## SF3A1 (Splicing factor 3a subunit 1) in Felis catus

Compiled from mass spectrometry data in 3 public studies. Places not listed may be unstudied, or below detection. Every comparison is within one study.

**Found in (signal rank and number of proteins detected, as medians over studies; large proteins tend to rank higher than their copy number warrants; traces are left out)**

- renal medulla; #810 of 2400 (1 study)
- renal cortex; #890 of 2600 (1 study)
- skeletal muscle; #1400 of 2100 (1 study)
- oocytes; #1900 of 3200 (1 study)